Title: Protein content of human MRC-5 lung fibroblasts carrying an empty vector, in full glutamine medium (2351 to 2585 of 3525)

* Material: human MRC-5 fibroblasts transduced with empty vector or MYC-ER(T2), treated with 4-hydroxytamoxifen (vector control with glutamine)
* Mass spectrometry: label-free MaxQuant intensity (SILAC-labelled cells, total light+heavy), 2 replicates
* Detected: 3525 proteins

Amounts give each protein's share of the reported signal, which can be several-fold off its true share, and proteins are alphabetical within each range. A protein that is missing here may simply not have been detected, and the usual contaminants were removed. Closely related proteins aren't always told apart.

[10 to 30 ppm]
* ADD1, Alpha-adducin
* ADGRE5, Adhesion G protein-coupled receptor E5
* ADPGK, ADP-dependent glucokinase
* AGPS, Alkyldihydroxyacetonephosphate synthase, peroxisomal
* ARHGEF1, Rho guanine nucleotide exchange factor 1
* ARHGEF12, Rho guanine nucleotide exchange factor 12
* ARL2, ADP-ribosylation factor-like protein 2
* ASAP1, Arf-GAP with SH3 domain, ANK repeat and PH domain-containing protein 1
* ATL1, Atlastin-1
* AUP1, Lipid droplet-regulating VLDL assembly factor AUP1
* C9orf78, Splicing factor C9orf78
* CDC16, Cell division cycle protein 16 homolog
* CIT, Citron Rho-interacting kinase
* CNOT4, CCR4-NOT transcription complex subunit 4
* COL3A1, Collagen alpha-1(III) chain
* COX17, Cytochrome c oxidase copper chaperone
* CYP2U1, Cytochrome P450 2U1
* DCBLD2, Discoidin, CUB and LCCL domain-containing protein 2
* DENND10/DENND10P1, DENN domain-containing protein 10
* DHX16, Pre-mRNA-splicing factor ATP-dependent RNA helicase DHX16
* DHX36, ATP-dependent DNA/RNA helicase DHX36
* DIAPH2, Protein diaphanous homolog 2
* DLC1, Rho GTPase-activating protein 7
* DNMBP, Dynamin-binding protein
* DRAP1, Dr1-associated corepressor
* EPS8, Epidermal growth factor receptor kinase substrate 8
* EXOC1, Exocyst complex component 1
* EXOSC3, Exosome complex component RRP40
* FAM118B, Protein FAM118B
* FIP1L1, Pre-mRNA 3'-end-processing factor FIP1
* GOLGA2, Golgin subfamily A member 2
* HAGH, Hydroxyacylglutathione hydrolase, mitochondrial
* HSPA12A, Heat shock 70 kDa protein 12A
* HSPA13, Heat shock 70 kDa protein 13
* HTATSF1, 17S U2 SnRNP complex component HTATSF1
* LARP4B, La-related protein 4B
* LIN7C, Protein lin-7 homolog C
* LONP1, Lon protease homolog, mitochondrial
* LRRC40, Leucine-rich repeat-containing protein 40
* MED14, Mediator of RNA polymerase II transcription subunit 14
* MGMT, Methylated-DNA--protein-cysteine methyltransferase
* MICAL2, [F-actin]-monooxygenase MICAL2
* MRPL1, Large ribosomal subunit protein uL1m
* MTMR6, Phosphatidylinositol-3,5-bisphosphate 3-phosphatase MTMR6
* MYCBP, c-Myc-binding protein
* NDUFA5, NADH dehydrogenase [ubiquinone] 1 alpha subcomplex subunit 5
* NDUFA9, NADH dehydrogenase [ubiquinone] 1 alpha subcomplex subunit 9, mitochondrial
* NEMF, Ribosome quality control complex subunit NEMF
* NLE1, Notchless protein homolog 1
* NOP10, H/ACA ribonucleoprotein complex subunit 3
* NUP85, Nuclear pore complex protein Nup85
* OCRL, Inositol polyphosphate 5-phosphatase OCRL
* OGFOD1, Prolyl 3-hydroxylase OGFOD1
* PAF1, RNA polymerase II-associated factor 1 homolog
* PTK7, Inactive tyrosine-protein kinase 7
* RAB27A, Ras-related protein Rab-27A
* RABEP1, Rab GTPase-binding effector protein 1
* RABL6, Rab-like protein 6
* RFTN1, Raftlin
* RNF114, E3 ubiquitin-protein ligase RNF114
* RNF20, E3 ubiquitin-protein ligase BRE1A
* RRP7A/RRP7BP, Ribosomal RNA-processing protein 7 homolog A
* SHCBP1, SHC SH2 domain-binding protein 1
* SRSF11, Serine/arginine-rich splicing factor 11
* SUPT6H, Transcription elongation factor SPT6
* SYNE1, Nesprin-1
* TMCO1, Calcium load-activated calcium channel
* TP53I3, Quinone oxidoreductase PIG3
* TTC27, Tetratricopeptide repeat protein 27
* TUBA4A, Tubulin alpha-4A chain
* U2AF1/U2AF1L4, Splicing factor U2AF 35 kDa subunit
* UBE2G1, Ubiquitin-conjugating enzyme E2 G1
* WDR6, tRNA (34-2'-O)-methyltransferase regulator WDR6
* WDR70, WD repeat-containing protein 70
* XPO4, Exportin-4
* ZC3H11A, Zinc finger CCCH domain-containing protein 11A
* ZC3H14, Zinc finger CCCH domain-containing protein 14

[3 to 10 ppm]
* AAMDC, Mth938 domain-containing protein
* ACTR1B, Beta-centractin
* AGO2, Protein argonaute-2
* AKAP8L, A-kinase anchor protein 8-like
* ALG1, Chitobiosyldiphosphodolichol beta-mannosyltransferase
* AMPD3, AMP deaminase 3
* ANKHD1, Ankyrin repeat and KH domain-containing protein 1
* ANKRD17, Ankyrin repeat domain-containing protein 17
* ANXA3, Annexin A3
* APAF1, Apoptotic protease-activating factor 1
* APOOL, MICOS complex subunit MIC27
* ARPP19, cAMP-regulated phosphoprotein 19
* ASMTL, Probable bifunctional dTTP/UTP pyrophosphatase/methyltransferase protein
* ATAD1, Outer mitochondrial transmembrane helix translocase
* ATAD5, ATPase family AAA domain-containing protein 5
* ATP6V0A2, V-type proton ATPase 116 kDa subunit a 2
* BAG6, Large proline-rich protein BAG6
* BCL10, B-cell lymphoma/leukemia 10
* BRAP, BRCA1-associated protein
* C11orf98, Uncharacterized protein C11orf98
* CADM1, Cell adhesion molecule 1
* CCDC88A, Girdin
* CELF2, CUGBP Elav-like family member 2
* CEMIP2, Cell surface hyaluronidase CEMIP2
* CFAP298, Cilia- and flagella-associated protein 298
* CHD1L, Chromodomain-helicase-DNA-binding protein 1-like
* CHUK, Inhibitor of nuclear factor kappa-B kinase subunit alpha
* CNOT3, CCR4-NOT transcription complex subunit 3
* COA4, Cytochrome c oxidase assembly factor 4 homolog, mitochondrial
* COMMD10, COMM domain-containing protein 10
* COMMD4, COMM domain-containing protein 4
* COMMD7, COMM domain-containing protein 7
* CREBBP, CREB-binding protein
* CTNNBL1, Beta-catenin-like protein 1
* CWF19L1, CWF19-like protein 1
* DAPK3, Death-associated protein kinase 3
* DCTD, Deoxycytidylate deaminase
* DDX3Y, ATP-dependent RNA helicase DDX3Y
* DDX56, Probable ATP-dependent RNA helicase DDX56
* DHX38, Pre-mRNA-splicing factor ATP-dependent RNA helicase PRP16
* DIABLO, Diablo IAP-binding mitochondrial protein
* DIDO1, Death-inducer obliterator 1
* DIP2B, Disco-interacting protein 2 homolog B
* EIF4EBP1, Eukaryotic translation initiation factor 4E-binding protein 1
* ELOVL5, Very long chain fatty acid elongase 5
* EXOC8, Exocyst complex component 8
* EXOSC7, Exosome complex component RRP42
* FBLIM1, Filamin-binding LIM protein 1
* FDPS, Farnesyl pyrophosphate synthase
* FUNDC2, FUN14 domain-containing protein 2
* FYTTD1, UAP56-interacting factor
* GATAD2B, Transcriptional repressor p66-beta
* GNL1, Guanine nucleotide-binding protein-like 1
* GPC1, Glypican-1
* GRSF1, G-rich sequence factor 1
* GTF2B, Transcription initiation factor IIB
* GULP1, PTB domain-containing engulfment adapter protein 1
* HDGFL3, Hepatoma-derived growth factor-related protein 3
* HLA-A, HLA class I histocompatibility antigen, A alpha chain
* HNRNPH3, Heterogeneous nuclear ribonucleoprotein H3
* IFT25, Intraflagellar transport protein 25 homolog
* IKBKB, Inhibitor of nuclear factor kappa-B kinase subunit beta
* IMPA1, Inositol monophosphatase 1
* INF2, Inverted formin-2
* IRF2BP2, Interferon regulatory factor 2-binding protein 2
* ITPRID2, Protein ITPRID2
* KNSTRN, Small kinetochore-associated protein
* KRI1, Protein KRI1 homolog
* LSM1, U6 snRNA-associated Sm-like protein LSm1
* LUC7L, Putative RNA-binding protein Luc7-like 1
* LZTFL1, Leucine zipper transcription factor-like protein 1
* MAGED1, Melanoma-associated antigen D1
* MARK3/MARK1, MAP/microtubule affinity-regulating kinase 3
* MAVS, Mitochondrial antiviral-signaling protein
* MCMBP, Mini-chromosome maintenance complex-binding protein
* MED15, Mediator of RNA polymerase II transcription subunit 15
* MON2, Protein MON2 homolog
* MPP1, 55 kDa erythrocyte membrane protein
* MRPL11, Large ribosomal subunit protein uL11m
* MRPS23, Small ribosomal subunit protein mS23
* MTMR10, Myotubularin-related protein 10
* MYO10, Unconventional myosin-X
* NAA20, N-alpha-acetyltransferase 20
* NCAPD3, Condensin-2 complex subunit D3
* NEDD1, Protein NEDD1
* NEDD8, Ubiquitin-like protein NEDD8
* NF1, Neurofibromin
* NHEJ1, Non-homologous end-joining factor 1
* NIP7, 60S ribosome subunit biogenesis protein NIP7 homolog
* NUCKS1, Nuclear ubiquitous casein and cyclin-dependent kinase substrate 1
* NUDT9, ADP-ribose pyrophosphatase, mitochondrial
* NUF2, Kinetochore protein Nuf2
* NUP160, Nuclear pore complex protein Nup160
* NUP188, Nucleoporin NUP188
* NUP35, Nucleoporin NUP35
* OARD1, ADP-ribose glycohydrolase OARD1
* OCC1, Overexpressed in colon carcinoma 1 protein
* OXR1, Oxidation resistance protein 1
* PGRMC2, Membrane-associated progesterone receptor component 2
* PHF5A, PHD finger-like domain-containing protein 5A
* PHLDA1, Pleckstrin homology-like domain family A member 1
* PIP4K2A, Phosphatidylinositol 5-phosphate 4-kinase type-2 alpha
* PLXNB2, Plexin-B2
* POLR2C, DNA-directed RNA polymerase II subunit RPB3
* PPP1R2/PPP1R2B, Protein phosphatase inhibitor 2
* PPP1R9B, Neurabin-2
* PPP2R3A, Serine/threonine-protein phosphatase 2A regulatory subunit B'' subunit alpha
* PPP2R5E, Serine/threonine-protein phosphatase 2A 56 kDa regulatory subunit epsilon isoform
* PPP4R1, Serine/threonine-protein phosphatase 4 regulatory subunit 1
* PRC1, Protein regulator of cytokinesis 1
* PTGS1, Prostaglandin G/H synthase 1
* PTPN14, Tyrosine-protein phosphatase non-receptor type 14
* PUS7, Pseudouridylate synthase 7 homolog
* RAD18, E3 ubiquitin-protein ligase RAD18
* RAP2B/RAP2A/RAP2C, Ras-related protein Rap-2b
* RAPH1, Ras-associated and pleckstrin homology domains-containing protein 1
* RBM15, RNA-binding protein 15
* RBM19, Probable RNA-binding protein 19
* RBM22, Pre-mRNA-splicing factor RBM22
* RHOT2, Mitochondrial Rho GTPase 2
* RIOK2, Serine/threonine-protein kinase RIO2
* RNMT, mRNA cap guanine-N(7) methyltransferase
* RUFY1, RUN and FYVE domain-containing protein 1
* SDC4, Syndecan-4
* SEH1L, Nucleoporin SEH1
* SEPTIN10, Septin-10
* SLC25A11, Mitochondrial 2-oxoglutarate/malate carrier protein
* SMN1, Survival motor neuron protein
* SNX18, Sorting nexin-18
* SPC24, Kinetochore protein Spc24
* SPG21, Maspardin
* SPRY4, Protein sprouty homolog 4
* SRGAP1, SLIT-ROBO Rho GTPase-activating protein 1
* STRN3, Striatin-3
* STT3B, Dolichyl-diphosphooligosaccharide--protein glycosyltransferase subunit STT3B
* SYMPK, Symplekin
* SYNPO, Synaptopodin
* TIMM10, Mitochondrial import inner membrane translocase subunit Tim10
* TIMM44, Mitochondrial import inner membrane translocase subunit TIM44
* TMED2, Transmembrane emp24 domain-containing protein 2
* TMED7, Transmembrane emp24 domain-containing protein 7
* TMEM126A, Transmembrane protein 126A
* TMF1, TATA element modulatory factor
* TPMT, Thiopurine S-methyltransferase
* TRABD, TraB domain-containing protein
* TRAPPC12, Trafficking protein particle complex subunit 12
* TRMT5, tRNA (guanine(37)-N(1))-methyltransferase
* TSNAX, Translin-associated protein X
* UBE4B, Ubiquitin conjugation factor E4 B
* USP4, Ubiquitin carboxyl-terminal hydrolase 4
* VAV2, Guanine nucleotide exchange factor VAV2
* VPS18, Vacuolar protein sorting-associated protein 18 homolog
* VPS33A, Vacuolar protein sorting-associated protein 33A
* VPS37A, Vacuolar protein sorting-associated protein 37A
* VPS45, Vacuolar protein sorting-associated protein 45
* WDR44, WD repeat-containing protein 44
* XPO7, Exportin-7
* ZNF622, Cytoplasmic 60S subunit biogenesis factor ZNF622